**Superkiller complex protein 8 (Skic8), Mus musculus [Q9ERF3] (entries 1 to 163 of 326)**

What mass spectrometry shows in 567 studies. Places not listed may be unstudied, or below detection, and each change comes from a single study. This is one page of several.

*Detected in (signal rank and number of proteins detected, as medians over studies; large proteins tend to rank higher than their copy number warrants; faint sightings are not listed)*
  immortalized macrophages  rank 300 of 4900 (1 study)
  CLU177 cells  rank 450 of 4100 (1 study)
  B16-F10 cells  rank 950 of 7400 (1 study)
  lung fibroblasts  rank 970 of 7100 (1 study)
  retinal progenitor cells  rank 800 of 4700 (1 study)
  reticulocytes  rank 580 of 2500 (1 study)
  spermatocytes  rank 1000 of 7000 (1 study)
  iKras PDAC cells  rank 890 of 5100 (1 study)
  oocytes and preimplantation embryos  rank 660 of 2600 (1 study)
  tenocytes  rank 1000 of 6200 (1 study)
  CD8+ T cells  rank 1100 of 6500 (14 studies, middle half 1000 to 1300)
  anterior presomitic mesoderm  rank 1200 of 7500 (1 study)
  embryo head  rank 1200 of 7400 (1 study)
  somites  rank 1200 of 7500 (1 study)
  hematopoietic progenitor cells  rank 1200 of 6600 (1 study)
  lymph node T cells  rank 1200 of 7000 (1 study)
  Paneth cells (Mus musculus with Salmonella enterica)  rank 1000 of 4600 (1 study)
  pre-B cells  rank 820 of 3000 (2 studies, 580 to 1100)
  Ba/F3 cells  rank 1100 of 4900 (3 studies, 1000 to 1200)
  posterior presomitic mesoderm  rank 1300 of 7400 (1 study)
  neocortex  rank 1100 of 5100 (1 study)
  CD4+ T cells  rank 1300 of 6600 (8 studies, middle half 850 to 2200)
  IMG microglial cells  rank 1400 of 7700 (2 studies, 1300 to 1400)
  Hoxb8 progenitor cells  rank 1100 of 4800 (1 study)
  activated splenocytes  rank 1100 of 5000 (1 study)
  preCFU-E bone marrow progenitors  rank 1100 of 4400 (1 study)
  blood progenitor cells  rank 1500 of 8300 (1 study)
  gastruloids  rank 1200 of 5000 (1 study)
  LLC cells  rank 1200 of 5500 (1 study)
  cortical GFP-negative cells  rank 1100 of 4700 (1 study)
  Paneth cells  rank 1100 of 4600 (1 study)
  BV-2 cells  rank 1100 of 4300 (4 studies, 1000 to 1400)
  spinal cord neural stem cells  rank 1300 of 5400 (1 study)
  Th17 cells  rank 970 of 3100 (1 study)
  bone marrow pro/pre-B cells  rank 1100 of 4200 (1 study)
  pancreatic epithelial cells  rank 1300 of 5400 (1 study)
  spermatogonia  rank 1400 of 5900 (2 studies, 930 to 1800)
  granulosa cells  rank 1000 of 3200 (1 study)
  forebrain excitatory neurons  rank 1200 of 4700 (1 study)
  Neuro-2a cells  rank 1200 of 4700 (2 studies, 1100 to 1400)
  inhibitory forebrain neurons  rank 1100 of 3800 (1 study)
  B16 cells  rank 1400 of 5600 (1 study)
  spleen T cells  rank 1100 of 3300 (1 study)
  γδT17 cells  rank 1400 of 6100 (1 study)
  mammary tumor cells  rank 960 of 2700 (1 study)
  activated B cells  rank 1600 of 7800 (2 studies)
  neural progenitor cells  rank 1300 of 4600 (2 studies)
  Hepa 1-6 cells  rank 1700 of 7800 (1 study)
  midbrain  rank 1300 of 5100 (1 study)
  preMegE bone marrow progenitors  rank 1200 of 4200 (1 study)
  N9 microglia  rank 1500 of 6300 (1 study)
  AML cells  rank 1400 of 5600 (1 study)
  pericytes  rank 1300 of 5000 (1 study)
  lineage-negative bone marrow cells  rank 1200 of 4000 (1 study)
  fibroblasts  rank 1500 of 6400 (2 studies, 1400 to 1600)
  RAW264.7 cells  rank 1400 of 5100 (4 studies, 530 to 2000)
  intestine  rank 1700 of 7600 (3 studies, 1100 to 2700)
  round spermatids  rank 1500 of 6100 (2 studies, 1100 to 1900)
  activated T cells  rank 920 of 2300 (1 study)
  forearm bone  rank 1500 of 6400 (1 study)
  pluripotent stem cells  rank 1600 of 7000 (1 study)
  blastocyst  rank 1300 of 4300 (4 studies, 1200 to 1800)
  spinal cord macrophages  rank 1800 of 8400 (1 study)
  thoracic aorta  rank 1700 of 7900 (1 study)
  immortalized bone marrow-derived macrophages  rank 1400 of 4800 (4 studies, 760 to 2400)
  bone marrow inflammatory monocytes  rank 1600 of 6700 (1 study)
  cytotoxic T cells  rank 1600 of 6600 (5 studies, 1400 to 1800)
  leukemia stem cells  rank 1500 of 6100 (2 studies, 1200 to 1900)
  C2C12 cells  rank 1700 of 7200 (1 study)
  LM3 cells  rank 1500 of 5800 (1 study)
  T cells  rank 1600 of 6100 (3 studies, 1300 to 2200)
  pancreas  rank 1700 of 7400 (2 studies, 1700 to 1800)
  femur  rank 1600 of 6200 (1 study)
  pancreatic islets  rank 1600 of 5900 (5 studies, 1500 to 1700)
  pelvis  rank 1600 of 6100 (1 study)
  neuroblastoma tumor  rank 1900 of 8200 (2 studies, 1600 to 2100)
  1-cell embryo  rank 1000 of 2500 (1 study)
  T-cell blasts  rank 1300 of 4100 (1 study)
  type II pneumocytes  rank 830 of 1600 (1 study)
  embryonic stem cells  rank 1500 of 4900 (26 studies, middle half 1100 to 1800)
  podocytes  rank 1800 of 7400 (1 study)
  skin fibroblasts  rank 1500 of 5400 (1 study)
  muscle satellite cells  rank 1100 of 2700 (1 study)
  2-cell embryo  rank 990 of 2200 (1 study)
  spleen B cells  rank 1600 of 5900 (2 studies, 1500 to 1800)
  NIH-3T3 cells  rank 1400 of 4600 (6 studies, 830 to 1900)
  dentate gyrus  rank 1500 of 4700 (1 study)
  B cells  rank 1600 of 6000 (3 studies, 980 to 2200)
  calvaria  rank 1400 of 4600 (1 study)
  orthotopic ovarian tumor  rank 650 of 930 (1 study)
  microglia  rank 1700 of 6000 (9 studies, middle half 1400 to 2000)
  pancreatic cancer cells  rank 1800 of 7100 (1 study)
  RAW264.7 cells (Mus musculus with Streptococcus suis)  rank 1100 of 2800 (1 study)
  peripheral nerve  rank 1200 of 2900 (1 study)
  small cell lung cancer cells  rank 1600 of 5700 (1 study)
  MIN6 cells  rank 1600 of 5600 (2 studies, 930 to 2400)
  neural retina  rank 1700 of 6200 (2 studies, 1200 to 2200)
  spleen  rank 1800 of 6600 (11 studies, middle half 1500 to 2100)
  morula  rank 1400 of 4300 (2 studies, 1100 to 1800)
  kidney medullary cells  rank 1400 of 4200 (1 study)
  NCU10K cells  rank 1300 of 3600 (1 study)
  J774A.1 cells  rank 1700 of 5900 (1 study)
  cortical thymic epithelial cells  rank 1200 of 2900 (1 study)
  neural stem cells  rank 1400 of 3600 (4 studies, 690 to 2200)
  Pfa1 cells  rank 1400 of 4100 (1 study)
  glomeruli  rank 2200 of 9700 (1 study)
  cultured microglia  rank 1900 of 7000 (1 study)
  thymus  rank 2000 of 7800 (3 studies, 1300 to 2100)
  head  rank 1800 of 5800 (1 study)
  CGR8 cells  rank 1800 of 6000 (1 study)
  embryonic fibroblasts  rank 1700 of 5300 (22 studies, middle half 1400 to 2100)
  MutuDC cells  rank 1900 of 6400 (1 study)
  primary myoblasts  rank 1700 of 5000 (2 studies, 1600 to 1700)
  8-cell embryo  rank 1500 of 3900 (2 studies, 1000 to 1900)
  tibialis anterior muscle  rank 1300 of 3000 (1 study)
  lacrimal gland  rank 910 of 1500 (1 study)
  dorsal root ganglion macrophages  rank 1000 of 1900 (1 study)
  ovary  rank 2000 of 6900 (2 studies, 1900 to 2100)
  muscle stem cells  rank 1800 of 5900 (2 studies, 1500 to 2200)
  naive CD4+ T cells  rank 1400 of 3500 (4 studies, 970 to 1600)
  stomach  rank 2100 of 7700 (3 studies, 1900 to 3600)
  lens  rank 1300 of 3100 (2 studies, 1300 to 1400)
  BMA3.1A7 cells  rank 1800 of 5500 (1 study)
  AML12 cells  rank 1600 of 4100 (3 studies, 1300 to 2000)
  Hoxb8-derived neutrophils  rank 1500 of 3900 (1 study)
  calvarial osteoblasts  rank 1700 of 4800 (1 study)
  testis  rank 2000 of 6600 (6 studies, 660 to 2400)
  visceral adipose tissue  rank 2000 of 6300 (2 studies, 1300 to 2600)
  C2C12 myotubes  rank 1800 of 5300 (2 studies, 1400 to 2300)
  diaphragm  rank 2000 of 6100 (1 study)
  cortical cultures (Mus musculus with Human alphaherpesvirus 1)  rank 1600 of 4100 (1 study)
  forebrain  rank 2200 of 7600 (1 study)
  4-cell embryo  rank 1500 of 3600 (2 studies, 1100 to 1900)
  subcutaneous adipose tissue  rank 2000 of 6200 (2 studies, 1200 to 2800)
  submandibular gland  rank 1600 of 3900 (1 study)
  Th2 cells  rank 2200 of 7200 (1 study)
  peritoneal macrophages  rank 2100 of 6800 (1 study)
  back skin  rank 1500 of 3600 (1 study)
  natural killer cells  rank 1800 of 4600 (2 studies, 1700 to 1800)
  cerebrospinal fluid  rank 1400 of 2800 (1 study)
  embryo  rank 1900 of 5400 (2 studies, 1400 to 2500)
  NSC-34 cells  rank 2100 of 6300 (1 study)
  colon epithelium (Mus musculus with Citrobacter rodentium)  rank 2100 of 6300 (1 study)
  lung tumor  rank 1900 of 5000 (2 studies, 1600 to 2100)
  ML-1 cells  rank 2200 of 7000 (1 study)
  bone marrow  rank 2100 of 6200 (3 studies, 1600 to 3400)
  pancreatic cancer organoids  rank 1900 of 5100 (1 study)
  tendon  rank 1400 of 3000 (2 studies, 850 to 2000)
  MII oocytes  rank 1900 of 5200 (3 studies, 950 to 2300)
  sublingual gland  rank 1700 of 3900 (1 study)
  C2C12 myoblasts  rank 1100 of 1700 (1 study)
  oocytes  rank 1700 of 3700 (3 studies, 1600 to 1800)
  cortical cultures  rank 1800 of 4200 (1 study)
  renal proximal tubule cells  rank 1200 of 2000 (1 study)
  marginal zone B cells  rank 1900 of 4900 (1 study)
  mIMCD-3 cells  rank 2000 of 5100 (2 studies, 1600 to 2300)
  splenic marginal zone B cells  rank 1900 of 4900 (1 study)
  kidney glomerulus  rank 2600 of 8800 (1 study)
  epididymal white adipose tissue  rank 1900 of 4800 (3 studies, 1900 to 2200)
  bEnd.3 cells  rank 2000 of 5300 (2 studies, 1600 to 2500)
  intestinal organoids  rank 1900 of 4600 (3 studies, 1800 to 2100)
  bone marrow monocytes  rank 1800 of 4100 (1 study)
  lung  rank 2300 of 6300 (15 studies, middle half 1800 to 2800)